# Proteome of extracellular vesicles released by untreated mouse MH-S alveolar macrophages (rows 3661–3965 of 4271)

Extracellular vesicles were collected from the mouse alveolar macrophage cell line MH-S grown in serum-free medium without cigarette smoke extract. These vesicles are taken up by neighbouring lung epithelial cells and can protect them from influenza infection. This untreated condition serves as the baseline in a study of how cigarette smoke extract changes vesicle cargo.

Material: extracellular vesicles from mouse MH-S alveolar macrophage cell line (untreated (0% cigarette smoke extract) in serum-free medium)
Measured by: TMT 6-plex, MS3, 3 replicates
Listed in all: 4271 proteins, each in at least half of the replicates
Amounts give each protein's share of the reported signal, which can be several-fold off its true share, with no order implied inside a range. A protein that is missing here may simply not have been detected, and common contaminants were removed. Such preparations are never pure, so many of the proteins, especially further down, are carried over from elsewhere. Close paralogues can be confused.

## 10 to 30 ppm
MRG-binding protein (1600027N09Rik); RIKEN cDNA 2700097O09 (2700097O09Rik); Regulator of MON1-CCZ1 complex (3110002H16Rik); Uncharacterized protein KIAA0930 homolog (5031439G07Rik); L-aminoadipate-semialdehyde dehydrogenase-phosphopantetheinyl transferase (Aasdhppt); Acyl-CoA-binding domain-containing protein 6 (Acbd6); Acyl-coenzyme A thioesterase 13 (Acot13); Acyl-coenzyme A oxidase (Acox3); Lysophosphatidic acid phosphatase type 6 (Acp6); Beta-centractin (Actr1b); A disintegrin and metalloproteinase with thrombospondin motifs 1 (Adamts1); Probable inactive tRNA-specific adenosine deaminase-like protein 3 (Adat3); Uncharacterized protein (Afg3l2); Ashwin (AI597479); Aldo-keto reductase family 1 member B7 (Akr1b7); Non-specific serine/threonine protein kinase (Akt1); Chitobiosyldiphosphodolichol beta-mannosyltransferase (Alg1); MKIAA1406 protein (Anapc2); Anoctamin-10 (Ano10); Amyloid beta (A4)-like protein 2 (Aplp2); Uncharacterized protein (Apobec1); Serine/threonine-protein kinase A-Raf (Araf); Rho GTPase-activating protein 26 (Arhgap26); AT-rich interactive domain-containing protein 4B (Arid4b); ADP-ribosylation factor-like protein 11 (Arl11); ADP-ribosylation factor-like protein 6 (Arl6).
ATPase family AAA domain-containing protein 2 (Atad2); Autophagy-related protein 16-1 (Atg16l1); Phospholipid-transporting ATPase (Atp11c); Calcium-transporting ATPase (Atp2b2); Aup1 protein (Aup1); Late secretory pathway protein AVL9 homolog (Avl9); Protein kinase domain-containing protein (B230120H23Rik); BAG family molecular chaperone regulator 5 (Bag5); Focadhesin (BC057079); B-cell CLL/lymphoma 7 protein family member B (Bcl7b); Bromodomain containing 3, isoform CRA_a (Brd3); Budding uninhibited by benzimidazoles 1 homolog, beta (S. cerevisiae) (Bub1b); Bystin (Bysl); Calcium homeostasis modulator protein 2 (Calhm2); Coiled-coil domain-containing protein 6 (Ccdc6); Coiled-coil domain-containing protein 9 (Ccdc9); C-C motif chemokine 24 (Ccl24); Cyclin-A2 (Ccna2); Uncharacterized protein (Cd180); Uncharacterized protein (Cd2bp2); Tetraspanin (Cd37); Cyclin-dependent kinase 13 (Cdk13); CDK5 regulatory subunit-associated protein 3 (Cdk5rap3); Ceramide transfer protein (Cert1); CGG triplet repeat-binding protein 1 (Cggbp1); Chromatin accessibility complex protein 1 (Chrac1).
Uncharacterized protein (Chuk); Protein capicua homolog (Cic); Cytoskeleton-associated protein 2-like (Ckap2l); C-type lectin domain family 1 member A (Clec1a); C-type lectin domain family 4, member a1 (Clec4a1); Protein CMSS1 (Cmss1); Conserved oligomeric Golgi complex subunit 6 (Cog6); Cytochrome c oxidase subunit 4 isoform 1, mitochondrial (Cox4i1); Carbamoyl-phosphate synthase [ammonia], mitochondrial (Cps1); Uncharacterized protein (Cpt2); Cyclic AMP-responsive element-binding protein 1 (Creb1); Cytokine receptor-like factor 2 (Crlf2); Cartilage-associated protein (Crtap); CBP80/20-dependent translation initiation factor (Ctif); Cyp20a1 protein (Cyp20a1); Uncharacterized protein (Cyth4); Microtubule-actin cross-linking factor 1 (D830031N03Rik); DDB1- and CUL4-associated factor 13 (Dcaf13); DCN1-like protein 3 (Dcun1d3); DNA damage-binding protein 2 (Ddb2); D-dopachrome tautomerase (Ddt); DENN domain-containing protein 3 (Dennd3); MKIAA4082 protein (Dennd4a); Decreased expression in renal and prostate cancer protein (Derpc); DEAH (Asp-Glu-Ala-His) box polypeptide 37 (Dhx37); DnaJ homolog subfamily C member 21 (Dnajc21).
Docking protein 1 (Dok1); 2-(3-amino-3-carboxypropyl)histidine synthase subunit 2 (Dph2); Dynein light chain 2, cytoplasmic (Dynll2); Peroxisomal bifunctional enzyme (Ehhadh); Eukaryotic translation initiation factor 1A (Eif1a); Eukaryotic translation initiation factor 2D (Eif2d); Eukaryotic initiation factor 4A-II (Eif4a2); ETS-related transcription factor Elf-1 (Elf1); Elongator complex protein 4 (Elp4); ER membrane protein complex subunit 10 (Emc10); Cytosolic endo-beta-N-acetylglucosaminidase (Engase); Enolase-phosphatase E1 (Enoph1); Band 4.1-like protein 5 (Epb41l5); Epsin-1 (Epn1); MKIAA1181 protein (Ergic1); Eri3 protein (Eri3); N-acetyltransferase ESCO2 (Esco2); Fdxr protein (Fdxr); Tyrosine-protein kinase Fer (Fer); Fibroblast growth factor receptor (Fgfr1); Choline/ethanolamine transporter FLVCR1 (Flvcr1); Folliculin-interacting protein 1 (Fnip1); FAD-dependent oxidoreductase domain-containing protein 2 (Foxred2); Fzd7 protein (Fzd7); Gamma-aminobutyric acid receptor-associated protein-like 1 (Gabarapl1); Truncated gag-pol polyprotein (gag).
UDP-glucose 4-epimerase (Gale); Guanidinoacetate N-methyltransferase (Gamt); Uncharacterized protein (Gbp2); Guanylate-binding protein 6 (Gbp6); ADP-ribosylation factor-binding protein GGA3 (Gga3); Glucose-induced degradation protein 8 homolog (Gid8); MKIAA0836 protein (Glce); HECT domain E3 ubiquitin protein ligase 4 (Gm15800); Predicted gene 17087 (Gm17087); Predicted gene 21970 (Gm21970); GEM-interacting protein (Gmip); G protein alpha i1 subunit (Gnai1); Guanine nucleotide binding protein, alpha transducing 3 (Gnat3); Bifunctional UDP-N-acetylglucosamine 2-epimerase/N-acetylmannosamine kinase (Gne); Golgi integral membrane protein 4 (Golim4); Golgi reassembly-stacking protein 1 (Gorasp1); Glycosylphosphatidylinositol anchor attachment 1 protein (Gpaa1); Uncharacterized protein (Gpr107); Growth hormone-regulated TBC protein 1 (Grtp1); Glycogen synthase kinase-3 alpha (Gsk3a); Very-long-chain (3R)-3-hydroxyacyl-CoA dehydratase 3 (Hacd3); HAUS augmin-like complex subunit 3 (Haus3); HAUS augmin-like complex subunit 5 (Haus5); Polyamine deacetylase HDAC10 (Hdac10); Probable E3 ubiquitin-protein ligase HERC4 (Herc4); Heat shock factor-binding protein 1 (Hsbp1).
Intraflagellar transport protein 27 homolog (Ift27); Insulin-like growth factor 2 mRNA-binding protein 2 (Igf2bp2); Uncharacterized protein (Igfbp4); Phosphatidylinositide phosphatase SAC2 (Inpp5f); Integrator complex subunit 1 (Ints1); Integrator complex subunit 13 (Ints13); Integrator complex subunit 9 (Ints9); Probable E3 ubiquitin-protein ligase IRF2BPL (Irf2bpl); Uncharacterized protein (Irf3); Interferon regulatory factor 5 bone marrow variant (Irf5); KN motif and ankyrin repeat domain-containing protein 2 (Kank2); Kinesin-like protein KIF13A (Kif13a); Lysine-rich nucleolar protein 1 (Knop1); Lactb protein (Lactb); E3 ubiquitin-protein ligase listerin (Ltn1); Protein MAK16 homolog (Mak16); Malonyl-CoA-acyl carrier protein transacylase, mitochondrial (Mcat); Gag protein (Mela); Microfibril-associated glycoprotein 3 (Mfap3); Alpha-1,6-mannosylglycoprotein 6-beta-N-acetylglucosaminyltransferase A (Mgat5); Melanoma inhibitory activity protein 2 (Mia2); Transport and Golgi organization protein 1 homolog (Mia3); MIT domain-containing protein 1 (Mitd1); Microphthalmia-associated transcription factor (Mitf); MOB kinase activator 2 (Mob2); ATPase MORC2A (Morc2a).
Small ribosomal subunit protein uS9m (Mrps9); Mtmr2 protein (Mtmr2); Phosphatidylinositol-3,5-bisphosphate 3-phosphatase MTMR6 (Mtmr6); Myeloid differentiation primary response protein MyD88 (Myd88); Myosin light chain 6B (Myl6b); Unconventional myosin-IXb (Myo9b); Mitotic-spindle organizing protein 1 (Mzt1); N-alpha-acetyltransferase 38, NatC auxiliary subunit (Naa38); N-alpha-acetyltransferase 40 (Naa40); RNA cytidine acetyltransferase (Nat10); Protein NATD1 (Natd1); Condensin-2 complex subunit G2 (Ncapg2); Kinetochore protein NDC80 homolog (Ndc80); Nedd4l protein (Nedd4l); Serine/threonine-protein kinase Nek7 (Nek7); Negative elongation factor B (Nelfb); Nuclear factor of activated T-cells c2 isoform IA-IIS-deltaXa (Nfatc2); NFATC2-interacting protein (Nfatc2ip); IkBb1 (Nfkbib); MKI67 FHA domain-interacting nucleolar phosphoprotein (Nifk); Nucleolar protein 11 (Nol11); Nucleoporin Nup37 (Nup37); Nucleoporin Nup43 (Nup43); ORC ubiquitin ligase 1 (Obi1); Origin recognition complex subunit 1 (Orc1); Esterase OVCA2 (Ovca2).
Prolyl 3-hydroxylase 1 (P3h1); Protein mono-ADP-ribosyltransferase PARP9 (Parp9); Retinal rod rhodopsin-sensitive cGMP 3',5'-cyclic phosphodiesterase subunit delta (Pde6d); Phosphoglycerate kinase 2 (Pgk2); Phosphatidylinositol 4-kinase beta (Pi4kb); PIK3R2 (PIK3R2); Phosphatidylinositol 4-phosphate 5-kinase type-1 beta (Pip5k1b); Phospholipid scramblase (Plscr4); Phosphomevalonate kinase (Pmvk); DNA polymerase beta (Polb); DNA polymerase epsilon subunit 4 (Pole4); DNA-directed RNA polymerases I, II, and III subunit RPABC5 (Polr2l); DNA-directed RNA polymerase III subunit RPC3 (Polr3c); Suppressor of SWI4 1 homolog (Ppan); Peptidyl-prolyl cis-trans isomerase C (Ppic); Peptidyl-prolyl cis-trans isomerase F, mitochondrial (Ppif); Peptidyl-prolyl cis-trans isomerase (Ppil4); Inositol hexakisphosphate and diphosphoinositol-pentakisphosphate kinase (Ppip5k2); Serine/threonine-protein phosphatase 2A 56 kDa regulatory subunit epsilon isoform (Ppp2r5e); Protein regulator of cytokinesis 1 (Prc1); Protein kinase C eta type (Prkch); Protein prenyltransferase alpha subunit repeat-containing 1 (Ptar1); Patched domain-containing protein 1 (ptchd1); Tyrosine-protein phosphatase non-receptor type 2 (Ptpn2); Uncharacterized protein (Pum1); Periodic tryptophan protein 2 homolog (Pwp2).
KH domain-containing RNA-binding protein QKI (Qki); Ras-related protein Rab-23 (Rab23); RAB3A interacting protein, isoform CRA_b (Rab3ip); DNA repair protein RAD51 homolog 3 (Rad51c); RNA guanine-N7 methyltransferase activating subunit (Ramac); RNA-binding protein 10 (Rbm10); RNA-binding protein 47 (Rbm47); RNA-binding protein 7 (Rbm7); Rabenosyn-5 (Rbsn); RNA 3'-terminal phosphate cyclase-like protein (Rcl1); REST corepressor 3 (Rcor3); Uncharacterized protein (Reps2); Rapamycin-insensitive companion of mTOR (Rictor); RILP-like protein 1 (Rilpl1); Ribonuclease H2 subunit C (Rnaseh2c); RING finger protein 214 (Rnf214); Ribosomal RNA-processing protein 7 homolog A (Rrp7a); Serine/Arginine-related protein 53 (Rsrc1); Protein RUFY3 (Rufy3); Sterile alpha motif domain-containing protein 9-like (Samd9l); Splicing factor, arginine/serine-rich 19 (Scaf1); Scavenger receptor class B member 1 (Scarb1); Nucleoporin SEH1 (Seh1l); Protein sel-1 homolog 1 (Sel1l); Uncharacterized protein (Senp8); Selenide, water dikinase 2 (Sephs2).
O-phosphoseryl-tRNA(Sec) selenium transferase (Sepsecs); Sideroflexin-1 (Sfxn1); SH2B adapter protein 3 (Sh2b3); Serine/threonine-protein kinase SIK3 (Sik3); Solute carrier family 15 member 3 (Slc15a3); Mitochondrial dicarboxylate carrier (Slc25a10); Solute carrier family 25 (Mitochondrial carrier oxoglutarate carrier), member 11, isoform CRA_b (Slc25a11); Solute carrier family 2, facilitated glucose transporter member 6 (Slc2a6); Putative sodium-coupled neutral amino acid transporter 10 (Slc38a10); Mothers against decapentaplegic homolog 2 (Smad2); Stromal membrane-associated protein 1 (Smap1); SWI/SNF-related matrix-associated actin-dependent regulator of chromatin subfamily B member 1 (Smarcb1); Nonsense-mediated mRNA decay factor SMG9 (Smg9); Cytospin-A (Specc1l); STING ER exit protein (Steep1); Syntaxin-16 (Stx16); Syntaxin 17, isoform CRA_b (Stx17); Uncharacterized protein (Stx6); Formylglycine-generating enzyme (Sumf1); TAF6-like RNA polymerase II p300/CBP-associated factor-associated factor 65 kDa subunit 6L (Taf6l); Threonine--tRNA ligase 2, cytoplasmic (Tars3); Uncharacterized protein (Tbc1d17); TBC1 domain family member 5 (Tbc1d5); Tubulin-specific chaperone C (Tbcc); F-box-like/WD repeat-containing protein TBL1XR1 (Tbl1xr1); Telomerase protein component 1 (Tep1).
Transcription factor A, mitochondrial (Tfam); Transcription factor EB (Tfeb); Toll-like receptor 13 (Tlr13); Transmembrane emp24 domain-containing protein 5 (Tmed5); Transmembrane protein 106A (Tmem106a); Transmembrane protein 87A (Tmem87a); Transmembrane protein 9B (Tmem9b); TATA element modulatory factor (Tmf1); Tumour necrosis factor receptor 2 protein (Tnfrsf1b); Tnfrsf26 protein (Tnfrsf26); DNA topoisomerase (Top3b); TNFRSF1A-associated via death domain (Tradd); TRAF-type zinc finger domain-containing protein 1 (Trafd1); Trafficking protein particle complex subunit 10 (Trappc10); Three-prime repair exonuclease 1 (Trex1); E3 ubiquitin-protein ligase TRIM56 (Trim56); Tetraspanin-14 (Tspan14); Tetratricopeptide repeat protein 28 (Ttc28); Dual-specificity protein kinase TTK (Ttk); Protein tweety homolog 3 (Ttyh3); Tubulin beta-1 chain (Tubb1); Twisted gastrulation protein homolog 1 (Twsg1); Ubiquitin-like modifier-activating enzyme 7 (Uba7); Ubiquitin-associated and SH3 domain-containing protein B (Ubash3b); Ubiquitin-conjugating enzyme E2 E3 (Ube2e3); Ubiquitin-like 7 (Bone marrow stromal cell-derived) (Ubl7).
Ubiquilin-2 (Ubqln2); UBX domain-containing protein 7 (Ubxn7); Nucleolar pre-ribosomal-associated protein 1 (Urb1); Small subunit processome component 20 homolog (Utp20); Protein virilizer homolog (Virma); Uncharacterized protein (Vps4a); WW domain-containing adapter protein with coiled-coil (Wac); WD repeat-containing protein 41 (Wdr41); WD repeat-containing protein 54 (Wdr54); Serine/threonine-protein kinase WNK3 (Wnk3); Exportin-4 (Xpo4); Uncharacterized protein (Xrcc1); Xylb protein (Xylb); Protein YIPF5 (Yipf5); AN1-type zinc finger protein 2B (Zfand2b); Zinc finger protein 326 (Zfp326); MCG12507, isoform CRA_a (Zfp800); Cytoplasmic 60S subunit biogenesis factor ZNF622 (Znf622); Zinc finger ZZ-type and EF-hand domain-containing protein 1 (Zzef1).